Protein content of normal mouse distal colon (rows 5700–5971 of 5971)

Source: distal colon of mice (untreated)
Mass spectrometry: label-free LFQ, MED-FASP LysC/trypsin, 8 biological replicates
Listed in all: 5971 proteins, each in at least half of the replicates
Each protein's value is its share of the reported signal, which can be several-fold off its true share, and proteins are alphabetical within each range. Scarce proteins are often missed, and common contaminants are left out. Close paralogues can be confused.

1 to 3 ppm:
RIKEN cDNA 2410002F23 gene (2410002F23Rik); UPF0688 protein C1orf174 homolog (A430005L14Rik); Alpha/beta hydrolase domain-containing protein 17C (Abhd17c); Double-stranded RNA-specific adenosine deaminase (Adar); Adhesion G protein-coupled receptor G3 (Adgrg3); Arf-GAP domain and FG repeat-containing protein 2 (Agfg2); Alkylglycerol monooxygenase (Agmo); RAC-beta serine/threonine-protein kinase (Akt2); Retinal dehydrogenase 2 (Aldh1a2); Protein AMBP (Ambp); Ankyrin repeat domain-containing protein 40 (Ankrd40); Serine/threonine-protein phosphatase 6 regulatory ankyrin repeat subunit B (Ankrd44); Anoctamin-9 (Ano9); Anthrax toxin receptor 2 (Antxr2); Adaptor-related protein 5 complex, sigma 1 subunit (Ap5s1); Apolipoprotein C-I (Apoc1); Aspartoacylase (Aspa).
Cell death regulator Aven (Aven); Zinc-alpha-2-glycoprotein (Azgp1); Bromodomain adjacent to zinc finger domain protein 1A (Baz1a); B-cell CLL/lymphoma 7 protein family member B (Bcl7b); Carotenoid-cleaving dioxygenase, mitochondrial (Bco2); Biogenesis of lysosome-related organelles complex 1 subunit 1 (Bloc1s1); Complement C1q subcomponent subunit C (C1qc); Complement component C8 gamma chain (C8g); CDK5 and ABL1 enzyme substrate 1 (Cables1); Cullin-associated NEDD8-dissociated protein 2 (Cand2); Protein Daple (Ccdc88c); Cyclin-L2 (Ccnl2); CD48 antigen (Cd48); Ubiquitin-conjugating enzyme E2 R1 (Cdc34); Serine/threonine-protein kinase MRCK alpha (Cdc42bpa); Cadherin-11 (Cdh11); Cyclin-dependent kinase 12 (Cdk12).
CDKN2AIP N-terminal-like protein (Cdkn2aipnl); Cyclin-dependent kinase 4 inhibitor B (Cdkn2b); Chromosome alignment-maintaining phosphoprotein 1 (Champ1); Protein capicua homolog (Cic); Claudin-4 (Cldn4); Metal transporter CNNM3 (Cnnm3); CB1 cannabinoid receptor-interacting protein 1 (Cnrip1); Centlein (Cntln); Coilin (Coil); E3 ubiquitin-protein ligase COP1 (Cop1); Cytoplasmic polyadenylation element-binding protein 4 (Cpeb4/Cpeb3); Death domain-containing protein CRADD (Cradd); Procathepsin L (Ctsl); DALR anticodon-binding domain-containing protein 3 (Dalrd3); Probable ATP-dependent RNA helicase DDX10 (Ddx10); Alpha-defensin 23 (Defa23); ATP-dependent RNA helicase DHX58 (Dhx58).
Deoxyhypusine hydroxylase (Dohh); Dual oxidase maturation factor 2 (Duoxa2); Enoyl-CoA delta isomerase 3, peroxisomal (Eci3); EEF1A lysine methyltransferase 2 (Eef1akmt2); ETS-related transcription factor Elf-1 (Elf1); Very long chain fatty acid elongase 7 (Elovl7); Epsin-3 (Epn3); Endothelial cell-selective adhesion molecule (Esam); Transcription factor ETV6 (Etv6); Protein phosphatase EYA3 (Eya3); Protein FAM76B (Fam76b); Fructose-1,6-bisphosphatase 1 (Fbp1); FHF complex subunit HOOK-interacting protein 1A (Fhip1a); Forkhead box protein D2 (Foxd2); Folylpolyglutamate synthase, mitochondrial (Fpgs); FSD1-like protein (Fsd1l); GDP-fucose protein O-fucosyltransferase 4 (Fut11).
FYN-binding protein 1 (Fyb1); Guanylate-binding protein 6 (Gbp6); Vitamin K-dependent gamma-carboxylase (Ggcx); ARF GTPase-activating protein GIT2 (Git2); GPALPP motifs-containing protein 1 (Gpalpp1); GPN-loop GTPase 1 (Gpn1); Gasdermin-A (Gsdma/Gsdma3); Glutathione S-transferase Mu 4 (Gstm4); GTP-binding protein 10 (Gtpbp10); GTP-binding protein 2 (Gtpbp2); Putative GTP-binding protein 6 (Gtpbp6); Translation factor Guf1, mitochondrial (Guf1); Granzyme A (Gzma); Homeobox-containing protein 1 (Hmbox1); High mobility group protein HMGI-C (Hmga2); Hepatocyte nuclear factor 1-alpha (Hnf1a); Ig gamma-2A chain C region secreted form (Ighg2c).
Ig heavy chain V region 441 (Ighv4-1); Immunoglobulin heavy variable 6-6 (Ighv6-6); Ig kappa chain V-II region 17S29.1 (Igkv2-109); Immunoglobulin kappa chain variable 8-30 (Igkv8-30); Immunoglobulin superfamily member 8 (Igsf8); Indolethylamine N-methyltransferase (Inmt); IQ motif containing GTPase activating protein 3 (Iqgap3); Interferon-stimulated gene 20 kDa protein (Isg20); Bifunctional arginine demethylase and lysyl-hydroxylase JMJD6 (Jmjd6); KN motif and ankyrin repeat domain-containing protein 3 (Kank3); KAT8 regulatory NSL complex subunit 2 (Kansl2); Voltage-gated potassium channel subunit beta-2 (Kcnab2); BTB/POZ domain-containing protein KCTD21 (Kctd21); Lysine-specific demethylase 5B (Kdm5b); Kelch domain-containing protein 10 (Klhdc10); Histone-lysine N-methyltransferase 2D (Kmt2d); Kinetochore-associated protein 1 (Kntc1).
Leukocyte receptor cluster member 8 homolog (Leng8); Lysophospholipid acyltransferase LPCAT4 (Lpcat4); EP1 (Lypd8l); Leucine zipper putative tumor suppressor 2 (Lzts2); Melanoma-associated antigen D1 (Maged1); MANSC domain-containing protein 1 (Mansc1); Microtubule-associated protein 1A (Map1a); Mitogen-activated protein kinase kinase kinase kinase 3 (Map4k3); Mediator of RNA polymerase II transcription subunit 15 (Med15); Macrophage-expressed gene 1 protein (Mpeg1); B-lymphocyte antigen CD20 (Ms4a1); Myotubularin-related protein 11 (Mtmr11); Musculoskeletal embryonic nuclear protein 1 (Mustn1); Multivesicular body subunit 12A (Mvb12a); N-acetylated-alpha-linked acidic dipeptidase 2 (Naalad2); Baculoviral IAP repeat-containing protein 1e (Naip5); N-acetyltransferase 8 (GCN5-related) family member 4 (Nat8f4).
Neutrophil cytosol factor 4 (Ncf4); Nck-associated protein 1-like (Nckap1l); Nuclear receptor coactivator 2 (Ncoa2); Negative elongation factor E (Nelfe); Nuclear factor of activated T-cells, cytoplasmic 2 (Nfatc2); Nitric oxide synthase, inducible (Nos2); NPC1-like intracellular cholesterol transporter 1 (Npc1l1); Nuclear receptor-binding factor 2 (Nrbf2); Nuclear respiratory factor 1 (Nrf1); Neuropilin-1 (Nrp1); NudC domain-containing protein 3 (Nudcd3); 2'-5'-oligoadenylate synthase-like protein 2 (Oasl2); Ig lambda-1 chain C region (P01843); Poly [ADP-ribose] polymerase 2 (Parp2); PAX-interacting protein 1 (Paxip1); High affinity cGMP-specific 3',5'-cyclic phosphodiesterase 9A (Pde9a); Chronophin (Pdxp).
PHD finger protein 3 (Phf3); Phosphatidylinositol 4-kinase type 2-beta (Pi4k2b); Pleckstrin homology domain-containing family H member 3 (Plekhh3); Procollagen-lysine,2-oxoglutarate 5-dioxygenase 1 (Plod1); Procollagen-lysine,2-oxoglutarate 5-dioxygenase 2 (Plod2); DNA polymerase alpha subunit B (Pola2); Popeye domain-containing protein 2 (Popdc2); Phosphopantothenoylcysteine decarboxylase (Ppcdc); Liprin-beta-2 (Ppfibp2); DNA primase large subunit (Prim2); Protein arginine N-methyltransferase 6 (Prmt6); Proline-rich protein 15 (Prr15); Proline-serine-threonine phosphatase-interacting protein 2 (Pstpip2); Pentatricopeptide repeat-containing protein 1, mitochondrial (Ptcd1); Receptor-type tyrosine-protein phosphatase epsilon (Ptpre); Periodic tryptophan protein 2 homolog (Pwp2); Retinol-binding protein 1 (Rbp1).
RNA 3'-terminal phosphate cyclase-like protein (Rcl1); ATP-dependent DNA helicase Q1 (Recql); Man(5)GlcNAc(2)-PP-dolichol translocation protein RFT1 (Rft1); Rhomboid-related protein 4 (Rhbdd1); E3 ubiquitin-protein ligase RING1 (Ring1); RING finger protein 11 (Rnf11); RNA-binding protein Ro60 (RO60); Probable ribosome biogenesis protein RLP24 (Rsl24d1); Replication termination factor 2 (Rtf2); Retinoic acid receptor RXR-beta (Rxrb); RING1 and YY1-binding protein (Rybp); Protein S100-B (S100b); SAM and SH3 domain-containing protein 1 (Sash1); Lathosterol oxidase (Sc5d); Splicing regulator SDE2 (Sde2); Ethanolaminephosphotransferase 1 (Selenoi); Selenoprotein P (Selenop).
Semaphorin-3B (Sema3b); Septin-1 (Septin1); Serine incorporator 1 (Serinc1); NK13 (Serpinb6b); Splicing factor, suppressor of white-apricot homolog (Sfswap); Serine/threonine-protein kinase Sgk2 (Sgk2); SH3 and PX domain-containing protein 2B (Sh3pxd2b); SH3 domain-containing YSC84-like protein 1 (Sh3yl1); SID1 transmembrane family member 2 (Sidt2); Solute carrier family 26 member 6 (Slc26a6); Nucleotide sugar transporter SLC35D1 (Slc35d1); Solute carrier family 52, riboflavin transporter, member 2 (Slc52a2); Small integral membrane protein 24 (Smim24); Histone-lysine N-methyltransferase SMYD3 (Smyd3); Spermatogenesis-associated serine-rich protein 2 (Spats2); S1 RNA-binding domain-containing protein 1 (Srbd1); Polyprenal reductase (Srd5a3).
SLIT-ROBO Rho GTPase-activating protein 1 (Srgap1); SRSF protein kinase 2 (Srpk2); Sulfiredoxin-1 (Srxn1); Protein phosphatase Slingshot homolog 2 (Ssh2); AMSH-like protease (Stambpl1); StAR-related lipid transfer protein 13 (Stard13); Signal transducer and activator of transcription 5A (Stat5a); Serine/threonine-protein kinase 26 (Stk26); Sin3 histone deacetylase corepressor complex component SDS3 (Suds3); Formylglycine-generating enzyme (Sumf1); Inactive C-alpha-formylglycine-generating enzyme 2 (Sumf2); DNA repair protein SWI5 homolog (Swi5); Pre-mRNA-splicing factor SYF2 (Syf2); Transport and Golgi organization 2 homolog (Tango2); TBC1 domain family member 8 (Tbc1d8); Tubulin-specific chaperone cofactor E-like protein (Tbcel); Thromboxane-A synthase (Tbxas1).
Alpha-globin transcription factor CP2 (Tfcp2); THAP domain-containing protein 11 (Thap11); TM2 domain-containing protein 2 (Tm2d2); Transmembrane 6 superfamily member 2 (Tm6sf2); Transmembrane and coiled-coil domain-containing protein 4 (Tmco4); TP53-regulated inhibitor of apoptosis 1 (Triap1); Activating signal cointegrator 1 (Trip4); Tetraspanin-14 (Tspan14); Putative E3 ubiquitin-protein ligase UBR7 (Ubr7); Ceramide glucosyltransferase (Ugcg); Ubiquitin carboxyl-terminal hydrolase 16 (Usp16); Ubiquitin carboxyl-terminal hydrolase 25 (Usp25); U3 small nucleolar RNA-associated protein 18 homolog (Utp18); Something about silencing protein 10 (Utp3); Vascular endothelial zinc finger 1 (Vezf1); Telomerase Cajal body protein 1 (Wrap53); Xyloside xylosyltransferase 1 (Xxylt1).
Z-DNA-binding protein 1 (Zbp1); AN1-type zinc finger protein 1 (Zfand1); Zinc finger FYVE domain-containing protein 16 (Zfyve16); Protrudin (Zfyve27); Zinc finger protein 428 (Znf428); Protein ZNRD2 (Znrd2).

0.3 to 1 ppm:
ADAMTS-like protein 4 (Adamtsl4); Axin interactor, dorsalization-associated protein (Aida); A-kinase anchor protein 10, mitochondrial (Akap10); Amine oxidase (Aoc1l3); Amyloid protein-binding protein 2 (Appbp2); Tyrosine-protein kinase BTK (Btk); Cytohesin-4 (Cyth4); Ectonucleotide pyrophosphatase/phosphodiesterase family member 7 (Enpp7); Ephrin type-A receptor 2 (Epha2).
Guanylate-binding protein 5 (Gbp5); Glutathione hydrolase 1 proenzyme (Ggt1); Glomulin (Glmn); Hepatocyte nuclear factor 4-gamma (Hnf4g); Hematopoietic prostaglandin D synthase (Hpgds); Immunoglobulin superfamily DCC subclass member 4 (Igdcc4); Ig heavy chain V region MOPC 47A (Ighv7-3); Inositol 1,4,5-trisphosphate receptor-interacting protein (Itprip); KICSTOR complex protein kaptin (Kptn).
Mediator of RNA polymerase II transcription subunit 25 (Med25); Homeobox protein Meis1 (Meis1/Meis2); Macrophage galactose N-acetyl-galactosamine specific lectin 2 (Mgl2); Neprilysin (Mme); Major urinary protein 2 (Mup2); Condensin-2 complex subunit G2 (Ncapg2); Nuclear transcription factor Y subunit beta (Nfyb); Homeobox protein Nkx-2.3 (Nkx2-3/Nkx2-2); Nuclear receptor-interacting protein 2 (Nrip2).
Pecanex-like protein 3 (Pcnx3); Phosphatidylinositol 4,5-bisphosphate 3-kinase catalytic subunit beta isoform (Pik3cb); DNA-directed RNA polymerase I subunit RPA1 (Polr1a); RNA exonuclease 4 (Rexo4); Protein S100-G (S100g); Heparin cofactor 2 (Serpind1); Sodium-dependent phosphate transport protein 2B (Slc34a2); Solute carrier family 35 member F5 (Slc35f5); Large neutral amino acids transporter small subunit 4 (Slc43a2).
Large neutral amino acids transporter small subunit 2 (Slc7a8); Small integral membrane protein 7 (Smim7); Alpha-synuclein (Snca); Transmembrane 7 superfamily member 3 (Tm7sf3); Transmembrane protein 51 (Tmem51); Tuberin (Tsc2); Tsukushi (Tsku); WD repeat-containing protein 76 (Wdr76); Zinc finger protein 706 (Znf706).